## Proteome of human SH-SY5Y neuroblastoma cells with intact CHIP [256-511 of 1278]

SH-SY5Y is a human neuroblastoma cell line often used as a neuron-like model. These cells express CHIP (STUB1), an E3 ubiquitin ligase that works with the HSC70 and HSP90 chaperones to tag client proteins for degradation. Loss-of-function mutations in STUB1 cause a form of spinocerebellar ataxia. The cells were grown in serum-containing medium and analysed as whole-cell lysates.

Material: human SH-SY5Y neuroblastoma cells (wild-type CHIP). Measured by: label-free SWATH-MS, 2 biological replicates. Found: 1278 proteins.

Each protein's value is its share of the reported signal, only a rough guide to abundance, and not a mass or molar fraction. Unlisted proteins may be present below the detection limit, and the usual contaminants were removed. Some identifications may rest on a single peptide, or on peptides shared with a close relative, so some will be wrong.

  SH3BGRL3 [Q5T123]	0.097%
  DDB1 [Q16531]	0.097%
  SRSF3 [P84103]	0.096%
  PSMB6 [P28072]	0.096%
  NAP1L4 [C9J6D1]	0.095%
  MTHFD1 [P11586]	0.095%
  FLNA [P21333]	0.095%
  ACTR3 [P61158]	0.095%
  GTF2I [P78347]	0.094%
  CALU [O43852]	0.094%
  MCM3 [P25205]	0.094%
  ANP32B [Q92688]	0.093%
  H1-4 [P10412]	0.091%
  CBX3 [Q13185]	0.091%
  SOD1 [P00441]	0.09%
  C11orf96 [Q7Z7L8]	0.09%
  PEPD [P12955]	0.089%
  RPS2 [E9PQD7]	0.089%
  CUTA [O60888]	0.089%
  PRPF19 [Q9UMS4]	0.089%
  SSB [P05455]	0.089%
  GSN [A0A0A0MT01]	0.088%
  EIF3B [P55884]	0.088%
  DDAH2 [O95865]	0.087%
  SYNCRIP [O60506]	0.085%
  ACTR1A [R4GMT0]	0.085%
  AHNAK [Q09666]	0.083%
  ARF1 [P84077]	0.083%
  RPL8 [P62917]	0.083%
  TUBB2B [Q9BVA1]	0.083%
  MYH9 [P35579]	0.082%
  ADH5 [P11766]	0.082%
  ARPC4 [P59998]	0.082%
  ARPC5 [O15511]	0.081%
  EIF3C [Q99613]	0.081%
  UBE2V2 [Q15819]	0.081%
  NPEPPS [E9PLK3]	0.08%
  RPL29 [P47914]	0.08%
  CDC37 [Q16543]	0.08%
  ENO2 [P09104]	0.079%
  SRSF2 [Q01130]	0.079%
  NHP2 [H0YC83]	0.078%
  RPS16 [M0R210]	0.078%
  WDR1 [O75083]	0.078%
  CAND1 [Q86VP6]	0.077%
  MAPRE1 [Q15691]	0.077%
  HNRNPH3 [P31942]	0.077%
  PSMC3 [R4GNH3]	0.077%
  SARS [Q5T5C7]	0.077%
  HNRNPR [O43390]	0.077%
  LMNA [P02545]	0.077%
  FABP5 [Q01469]	0.077%
  CIRBP [Q14011]	0.076%
  RPL5 [P46777]	0.076%
  AHSA1 [O95433]	0.076%
  DCTN2 [Q13561]	0.075%
  RBBP4 [Q09028]	0.075%
  RAD23B [P54727]	0.075%
  ELAVL1 [Q15717]	0.075%
  ST13 [P50502]	0.075%
  CCAR2 [Q8N163]	0.075%
  TALDO1 [P37837]	0.074%
  TPD52L2 [O43399]	0.074%
  RPS6 [P62753]	0.074%
  NES [P48681]	0.072%
  EEF1B2 [P24534]	0.072%
  HNRNPF [P52597]	0.071%
  GDI1 [P31150]	0.071%
  RPS21 [P63220]	0.071%
  SNRPG [Q49AN9]	0.071%
  MYL12A [J3QRS3]	0.071%
  DDT [J3KQ18]	0.071%
  PSMB1 [P20618]	0.07%
  DBH [P09172]	0.07%
  PAICS [E9PBS1]	0.07%
  USP5 [P45974]	0.07%
  RPL36 [Q9Y3U8]	0.069%
  EIF4A3 [P38919]	0.069%
  VGF [O15240]	0.069%
  RO60 [P10155]	0.068%
  RPS18 [P62269]	0.068%
  SUPT16H [Q9Y5B9]	0.068%
  PSMD3 [O43242]	0.067%
  ANP32A [H0YN26]	0.067%
  RAB7A [P51149]	0.067%
  FEN1 [P39748]	0.067%
  PSMA6 [G3V5Z7]	0.067%
  MANF [A8K878]	0.067%
  DEK [P35659]	0.067%
  BLVRA [P53004]	0.067%
  EIF4G1 [E7EUU4]	0.066%
  OLA1 [J3KQ32]	0.066%
  DNAJA1 [P31689]	0.066%
  EIF6 [P56537]	0.066%
  RHOA [P61586]	0.066%
  SNRNP70 [P08621]	0.066%
  SRSF6 [Q13247]	0.065%
  MYH10 [P35580]	0.065%
  EZR [E7EQR4]	0.065%
  SNRPD1 [P62314]	0.065%
  SF3B3 [Q15393]	0.065%
  RPS7 [P62081]	0.064%
  INA [Q16352]	0.064%
  SEC31A [D6REX3]	0.064%
  RNH1 [P13489]	0.064%
  RPL23A [K7ERT8]	0.064%
  TLN1 [Q9Y490]	0.064%
  MACROH2A1 [O75367]	0.064%
  ACLY [P53396]	0.064%
  DDX1 [Q92499]	0.064%
  ETF1 [P62495]	0.063%
  EIF3F [O00303]	0.063%
  HSD17B4 [P51659]	0.063%
  PPP2R1A [P30153]	0.063%
  RBM14 [Q96PK6]	0.063%
  CLIC4 [Q9Y696]	0.062%
  DARS1 [P14868]	0.062%
  GARS1 [P41250]	0.061%
  PARP1 [P09874]	0.061%
  CTSD [P07339]	0.06%
  YARS1 [P54577]	0.06%
  DNM1L [O00429]	0.06%
  RARS1 [P54136]	0.06%
  IDH1 [O75874]	0.06%
  SNRPE [P62304]	0.06%
  G3BP1 [Q13283]	0.06%
  COPB2 [P35606]	0.06%
  MCM6 [Q14566]	0.06%
  PHB2 [J3KPX7]	0.06%
  ARPC2 [O15144]	0.06%
  PPP1CA [P62136]	0.059%
  MTPN [P58546]	0.059%
  SRI [P30626]	0.059%
  PSMC6 [A0A087X2I1]	0.059%
  SARNP [F8VZQ9]	0.059%
  RPL31 [P62899]	0.059%
  PSAT1 [Q9Y617]	0.059%
  CTSB [P07858]	0.059%
  VPS35 [Q96QK1]	0.059%
  PSMD13 [Q9UNM6]	0.058%
  FAU [E9PR30]	0.058%
  APEX1 [P27695]	0.058%
  MAT2A [P31153]	0.058%
  HDAC2 [Q92769]	0.058%
  PPP2CA [P67775]	0.058%
  LMNB2 [J9JID7]	0.058%
  RBM39 [Q14498]	0.058%
  RPL22 [K7ERI7]	0.057%
  SNRNP200 [O75643]	0.057%
  TPT1 [Q5W0H4]	0.057%
  SF3B1 [O75533]	0.057%
  RPL27A [E9PLL6]	0.057%
  CNN3 [Q15417]	0.057%
  MCM4 [P33991]	0.057%
  PSMD2 [Q13200]	0.056%
  CDK1 [A0A024QZP7]	0.056%
  KHDRBS1 [Q07666]	0.056%
  PSMC5 [P62195]	0.056%
  THRAP3 [Q9Y2W1]	0.056%
  PSMD6 [Q15008]	0.055%
  SEPTIN7 [Q16181]	0.055%
  CAPZA1 [P52907]	0.055%
  LARS1 [Q9P2J5]	0.055%
  QARS1 [P47897]	0.055%
  VARS1 [P26640]	0.054%
  EEF1A2 [Q05639]	0.054%
  CTTN [Q14247]	0.054%
  DDX39B [Q13838]	0.054%
  PFDN2 [Q9UHV9]	0.053%
  H2AZ2 [Q71UI9]	0.052%
  SF3A3 [Q12874]	0.052%
  ACP1 [P24666]	0.052%
  ACTR2 [P61160]	0.052%
  GNB1 [P62873]	0.052%
  AARS1 [P49588]	0.052%
  CNDP2 [Q96KP4]	0.052%
  RPS10 [P46783]	0.052%
  RAB1B [Q9H0U4]	0.052%
  GLO1 [Q04760]	0.052%
  HNRNPUL2-BSCL2 [H3BQZ7]	0.051%
  NSFL1C [Q9UNZ2]	0.051%
  ACAT2 [Q9BWD1]	0.051%
  GMPS [P49915]	0.051%
  UBE2M [P61081]	0.051%
  SRSF9 [Q13242]	0.051%
  TPR [P12270]	0.051%
  ATP5F1A [P25705]	0.051%
  SRRM2 [Q9UQ35]	0.051%
  DDX46 [A0A0C4DG89]	0.05%
  CDK5 [Q00535]	0.05%
  UBE2L3 [P68036]	0.05%
  PSME3 [P61289]	0.05%
  PFN2 [C9J712]	0.049%
  PSMB5 [P28074]	0.049%
  CCDC124 [Q96CT7]	0.049%
  KPNA2 [P52292]	0.048%
  VCL [P18206]	0.048%
  RTCB [Q9Y3I0]	0.048%
  ANXA2 [P07355]	0.048%
  KARS1 [Q15046]	0.048%
  EIF3A [Q14152]	0.048%
  CNBP [P62633]	0.048%
  ARCN1 [B0YIW6]	0.048%
  UBE2K [P61086]	0.048%
  LSM3 [P62310]	0.047%
  ESD [P10768]	0.047%
  NUDCD1 [Q96RS6]	0.047%
  CDK6 [Q00534]	0.047%
  RPL32 [F8W727]	0.047%
  CSE1L [P55060]	0.047%
  TARDBP [K7EN94]	0.047%
  EIF3I [Q13347]	0.047%
  HSPE1 [B8ZZL8]	0.047%
  S100A11 [P31949]	0.046%
  NOLC1 [A0A0A0MRM9]	0.046%
  FBLN1 [P23142]	0.046%
  TES [Q9UGI8]	0.046%
  PSMD11 [O00231]	0.046%
  PCNP [Q8WW12]	0.046%
  PSMD1 [A0A087WW66]	0.046%
  PSMA5 [P28066]	0.046%
  RPL35 [F2Z388]	0.045%
  GNB2 [P62879]	0.045%
  MAP4 [E7EVA0]	0.045%
  AK1 [Q5T9B7]	0.045%
  RPL38 [P63173]	0.045%
  TARS1 [P26639]	0.045%
  RANGAP1 [P46060]	0.045%
  CPSF6 [F8WJN3]	0.045%
  EIF2S3 [P41091]	0.045%
  RPL34 [P49207]	0.045%
  PHOX2A [O14813]	0.045%
  TXNDC5 [Q86UY0]	0.045%
  SCP2 [P22307]	0.044%
  PPP3CA [Q08209]	0.044%
  SORD [Q00796]	0.044%
  ERP29 [P30040]	0.044%
  SRM [P19623]	0.044%
  SF3A1 [Q15459]	0.043%
  UBA2 [Q9UBT2]	0.043%
  PGM1 [P36871]	0.043%
  EFTUD2 [Q15029]	0.043%
  ITPA [Q9BY32]	0.043%
  LSM8 [O95777]	0.043%
  HSPA9 [P38646]	0.043%
  TFG [Q92734]	0.042%
  PAFAH1B1 [P43034]	0.042%
  MCM7 [P33993]	0.042%
  MARS1 [P56192]	0.042%
  BZW1 [Q7L1Q6]	0.042%
  RBM4 [Q9BWF3]	0.042%
  USP14 [A6NJA2]	0.042%
  NUDT5 [A6NFX8]	0.042%
  HK1 [P19367]	0.041%
  ATP6V1B2 [P21281]	0.041%
  EIF1 [K7EM18]	0.041%